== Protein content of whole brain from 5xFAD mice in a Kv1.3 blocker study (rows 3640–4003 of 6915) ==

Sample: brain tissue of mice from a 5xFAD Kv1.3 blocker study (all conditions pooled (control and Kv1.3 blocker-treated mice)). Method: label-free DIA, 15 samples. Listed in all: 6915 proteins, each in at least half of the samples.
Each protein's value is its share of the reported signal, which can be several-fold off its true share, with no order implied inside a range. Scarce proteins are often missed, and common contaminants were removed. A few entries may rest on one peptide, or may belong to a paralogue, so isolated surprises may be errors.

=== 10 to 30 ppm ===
- Aaas [P58742]
- Aarsd1 [Q3THG9]
- Abcg2 [Q7TMS5]
- Acp2 [P24638]
- Acvr1b [Q61271]
- Adat2 [Q6P6J0]
- Adgrb3 [Q80ZF8]
- Adora1 [Q60612]
- Adra1b [P97717]
- Afg3l1 [Q920A7]
- Aif1 [O70200]
- Akap9 [Q70FJ1]
- Aldh3b1 [Q80VQ0]
- Anapc4 [Q91W96]
- Ank1 [Q02357]
- Ankrd13d [Q6PD24]
- Ankrd17 [Q99NH0]
- Ankrd28 [Q505D1]
- Ano10 [Q8BH79]
- Anxa4 [P97429]
- Ap3b1 [Q9Z1T1]
- Apba2 [P98084]
- Arfip1 [G5E8V9]
- Arl2 [Q9D0J4]
- As3mt [Q91WU5]
- Asphd2 [Q80VP9]
- Aspscr1 [Q8VBT9]
- Atg5 [Q99J83]
- Atl3 [Q91YH5]
- Atp13a1 [Q9EPE9]
- Atp8a2 [P98200]
- Atxn2l [Q7TQH0]
- Babam1 [Q3UI43]
- Bag4 [Q8CI61]
- Bckdk [O55028]
- Begain [Q68EF6]
- Bpgm [P15327]
- Brat1 [Q8C3R1]
- Cables2 [Q8K3M5]
- Ccdc136 [Q3TVA9]
- Ccm2 [Q8K2Y9]
- Cd2ap [Q9JLQ0]
- Cd63 [P41731]
- Cdh11 [P55288]
- Cdk5rap3 [Q99LM2]
- Cdkn1b [P46414]
- Cfap36 [Q8C6E0]
- Cfdp1 [O88271]
- Chd4 [Q6PDQ2]
- Chkb [O55229]
- Chmp7 [Q8R1T1]
- Chrm4 [P32211]
- Chst4 [Q9R1I1]
- Clec16a [Q80U30]
- Clip3 [B9EHT4]
- Clmn [Q8C5W0]
- Clstn3 [Q99JH7]
- Clvs2 [Q8BG92]
- Cnot7 [Q60809]
- Cobl [Q5NBX1]
- Col18a1 [P39061]
- Commd1 [Q8K4M5]
- Commd2 [Q8BXC6]
- Commd3 [Q63829]
- Cr1l [Q64735]
- Crtac1 [Q8R555]
- Cry2 [Q9R194]
- Csnk1g1 [Q8BTH8]
- Cst7 [O89098]
- Cstf1 [Q99LC2]
- Cstf2 [Q8BIQ5]
- Ctbs [Q8R242]
- Ctsf [Q9R013]
- Ctsh [P49935]
- Cul9 [Q80TT8]
- Cx3cl1 [O35188]
- Cyp51a1 [Q8K0C4]
- Cyth1 [Q9QX11]
- Dagla [Q6WQJ1]
- Dapk3 [O54784]
- Dcxr [Q91X52]
- Ddhd1 [Q80YA3]
- Ddhd2 [Q80Y98]
- Ddx42 [Q810A7]
- Dennd5b [A2RSQ0]
- Derl1 [Q99J56]
- Diaph2 [O70566]
- Dnajb14 [Q149L6]
- Dpm1 [O70152]
- Drap1 [Q9D6N5]
- Dsp [E9Q557]
- Dusp14 [Q9JLY7]
- Dzank1 [Q8C008]
- Eif1b [Q9CXU9]
- Eif2b2 [Q99LD9]
- Engase [Q8BX80]
- Ephb2 [P54763]
- Erg28 [Q9ERY9]
- Ergic3 [Q9CQE7]
- Erlec1 [Q8VEH8]
- Ermp1 [Q3UVK0]
- Esyt1 [Q3U7R1]
- Eva1a [Q91WM6]
- Exd2 [Q8VEG4]
- Faim [Q9WUD8]
- Fbll1 [Q80WS3]
- Fen1 [P39749]
- Fhit [O89106]
- Fip1l1 [Q9D824]
- Fkbp5 [Q64378]
- Fntb [Q8K2I1]
- Fry [E9Q8I9]
- Fundc1 [Q9DB70]
- Gabra3 [P26049]
- Gadd45gip1 [Q9CR59]
- Gba1 [P17439]
- Gbp3 [Q61107]
- Get1 [Q8K0D7]
- Gid8 [Q9D7M1]
- Gigyf1 [Q99MR1]
- Gmppa [Q922H4]
- Gng13 [Q9JMF3]
- Golga5 [Q9QYE6]
- Golga7 [Q91W53]
- Golph3 [Q9CRA5]
- Gosr2 [O35166]
- Gpld1 [O70362]
- Gpr89 [Q8BS95]
- Gria4 [Q9Z2W8]
- Gsg1l [D3Z7H4]
- Hecw1 [Q8K4P8]
- Herc2 [Q4U2R1]
- Hmbs [P22907]
- Hook1 [Q8BIL5]
- Hypk [Q9CR41]
- Ifit3 [Q64345]
- Iglon5 [Q8HW98]
- Il1rap [Q61730]
- Ipcef1 [Q5DU31]
- Irf2bpl [Q8K3X4]
- Isoc1 [Q91V64]
- Isoc2a [P85094]
- Itpk1 [Q8BYN3]
- Jak1 [P52332]
- Jph3 [Q9ET77]
- Katnb1 [Q8BG40]
- Kcnc3 [Q63959]
- Kcnd2 [Q9Z0V2]
- Kcnd3 [Q9Z0V1]
- Kcnip4 [Q6PHZ8]
- Kcnj3 [P63250]
- Kctd3 [Q8BFX3]
- Kctd8 [Q50H33]
- Lamc1 [P02468]
- Lclat1 [Q3UN02]
- Lhpp [Q9D7I5]
- Limch1 [Q3UH68]
- Limd2 [Q8BGB5]
- Lpcat4 [Q6NVG1]
- Lrrc4c [Q8C031]
- Lrrc8a [Q80WG5]
- Lrrk2 [Q5S006]
- Ly6e [Q64253]
- Lyplal1 [Q3UFF7]
- Lzic [Q8K3C3]
- Lzts3 [A2AHG0]
- Maea [Q4VC33]
- Maged1 [Q9QYH6]
- Man2b1 [O09159]
- Map4k3 [Q99JP0]
- Mark3 [Q03141]
- Matk [P41242]
- Mb [P04247]
- Mcf2l [Q64096]
- Meak7 [Q8K0P3]
- Megf9 [Q8BH27]
- Mertk [Q60805]
- Mfn1 [Q811U4]
- Mfsd4a [Q6PDC8]
- Mib1 [Q80SY4]
- Mix23 [Q8R3Q6]
- Morn4 [Q6PGF2]
- Mospd2 [Q9CWP6]
- Mre11 [Q61216]
- Mrpl13 [Q9D1P0]
- Mrpl14 [Q9D1I6]
- Mrpl16 [Q99N93]
- Mrpl22 [Q8BU88]
- Mrpl40 [Q9Z2Q5]
- Mrps23 [Q8VE22]
- Mrps34 [Q9JIK9]
- Mrps5 [Q99N87]
- Msmo1 [Q9CRA4]
- Mt1 [P02802]
- Mtmr7 [Q9Z2C9]
- Mtss2 [Q6P9S0]
- Mvk [Q9R008]
- Mvp [Q9EQK5]
- Mybbp1a [Q7TPV4]
- Myl4 [P09541]
- Naa10 [Q9QY36]
- Naga [Q9QWR8]
- Nars2 [Q8BGV0]
- Nat8l [Q3UGX3]
- Nek1 [P51954]
- Nemf [Q8CCP0]
- Nkiras1 [Q8CEC5]
- Nlgn1 [Q99K10]
- Nlgn4l [B0F2B4]
- Npbwr1 [P49681]
- Nt5c3b [Q3UFY7]
- Nt5e [Q61503]
- Nudt16l1 [Q8VHN8]
- Ophn1 [Q99J31]
- Osgep [Q8BWU5]
- Otud6b [Q8K2H2]
- P33monox [Q9DBN4]
- Pals1 [Q9JLB2]
- Parvb [Q9ES46]
- Pdxdc1 [Q99K01]
- Pdzd8 [B9EJ80]
- Pex14 [Q9R0A0]
- Pex19 [Q8VCI5]
- Pgk2 [P09041]
- Phkb [Q7TSH2]
- Phldb2 [Q8K1N2]
- Pigs [Q6PD26]
- Pigt [Q8BXQ2]
- Pik3r2 [O08908]
- Pin4 [Q9CWW6]
- Pitpnm3 [Q3UHE1]
- Pja2 [Q80U04]
- Plekha1 [Q8BUL6]
- Plgrkt [Q9D3P8]
- Plp2 [Q9R1Q7]
- Plpp1 [Q61469]
- Pltp [P55065]
- Plxnc1 [Q9QZC2]
- Plxnd1 [Q3UH93]
- Pnkd [Q69ZP3]
- Poglut1 [Q8BYB9]
- Ppih [Q9D868]
- Ppm1g [Q61074]
- Ppp1r12b [Q8BG95]
- Ppp1r12c [Q3UMT1]
- Ppp1r13b [Q62415]
- Ppp1r16a [Q923M0]
- Ppp1r37 [Q8BKR5]
- Ppp2r2d [Q925E7]
- Pptc7 [Q6NVE9]
- Prelid3a [Q8VE85]
- Prp4k [Q61136]
- Prr7 [Q3V0I2]
- Psmb8 [P28063]
- Psmg1 [Q9JK23]
- Ptdss2 [Q9Z1X2]
- Ptpmt1 [Q66GT5]
- Rab31 [Q921E2]
- Rabl2 [E9Q9D5]
- Ranbp9 [P69566]
- Rap2c [Q8BU31]
- Rb1cc1 [Q9ESK9]
- Rbm5 [Q91YE7]
- Rcc1 [Q8VE37]
- Rdh13 [Q8CEE7]
- Rgs12 [Q8CGE9]
- Rhbdf1 [Q6PIX5]
- Rictor [Q6QI06]
- Rims4 [P60191]
- Rlbp1 [Q9Z275]
- Rmnd1 [Q8CI78]
- Rnf11 [Q9QYK7]
- Rnf150 [Q5DTZ6]
- Rps6ka3 [P18654]
- Rsph4a [Q8BYM7]
- Rwdd2a [Q9D9S3]
- Saraf [Q8R3Q0]
- Sarm1 [Q6PDS3]
- Scyl1 [Q9EQC5]
- Sdk2 [Q6V4S5]
- Sec11a [Q9R0P6]
- Sec23ip [Q6NZC7]
- Sec61a2 [Q9JLR1]
- Selenoi [Q80TA1]
- Serpina1b [P22599]
- Serpinh1 [P19324]
- Setd5 [Q5XJV7]
- Sez6 [Q7TSK2]
- Sft2d2 [Q8VD57]
- Sh3bp1 [P55194]
- Sidt1 [Q6AXF6]
- Sigmar1 [O55242]
- Slc22a23 [Q3UHH2]
- Slc25a10 [Q9QZD8]
- Slc30a1 [Q60738]
- Slc36a1 [Q8K4D3]
- Slitrk2 [Q810C0]
- Slitrk4 [Q810B8]
- Smarca4 [Q3TKT4]
- Smarca5 [Q91ZW3]
- Smpd1 [Q04519]
- Snrnp40 [Q6PE01]
- Sntb2 [Q61235]
- Snw1 [Q9CSN1]
- Snx16 [Q8C080]
- Sorl1 [O88307]
- Spart [Q8R1X6]
- Spata2l [Q8BNN1]
- Spats2 [Q8K1N4]
- Spcs2 [Q9CYN2]
- Spryd7 [Q3TFQ1]
- Srprb [P47758]
- Ssrp1 [Q08943]
- Stambp [Q9CQ26]
- Stat3 [P42227]
- Stk11ip [Q3TAA7]
- Stk26 [Q99JT2]
- Stxbp4 [Q9WV89]
- Susd2 [Q9DBX3]
- Taco1 [Q8K0Z7]
- Tbc1d15 [Q9CXF4]
- Tbce [Q8CIV8]
- Tbck [Q8BM85]
- Tcf20 [Q9EPQ8]
- Tcn2 [O88968]
- Tdrkh [Q80VL1]
- Tenm2 [Q9WTS5]
- Tmed4 [Q8R1V4]
- Tmem175 [Q9CXY1]
- Tmem205 [Q91XE8]
- Tmem245 [B1AZA5]
- Tmsb4x [P20065]
- Tom1l1 [Q923U0]
- Tpgs2 [Q66JT5]
- Tph2 [Q8CGV2]
- Tra2a [Q6PFR5]
- Trappc11 [B2RXC1]
- Trappc14 [Q3UTZ3]
- Trmt112 [Q9DCG9]
- Ttc9 [Q3V038]
- Ttc9b [Q9D6E4]
- Tyro3 [P55144]
- Ube2g1 [P62254]
- Ube4b [Q9ES00]
- Ubl4a [P21126]
- Usp12 [Q9D9M2]
- Usp22/Usp27x [Q5DU02]
- Usp36 [B1AQJ2]
- Vav3 [Q9R0C8]
- Vipas39 [Q8BGQ1]
- Vps26c [O35075]
- Vps28 [Q9D1C8]
- Vps33b [P59016]
- Vps35l [Q8BWQ6]
- Washc1 [Q8VDD8]
- Washc4 [Q3UMB9]
- Wdr11 [Q8K1X1]
- Wdr91 [Q7TMQ7]
- Wipf2 [Q6PEV3]
- Xrn1 [P97789]
- Ylpm1 [Q9R0I7]
- Zer1 [Q80ZJ6]
- Zmpste24 [Q80W54]
- Zyx [Q62523]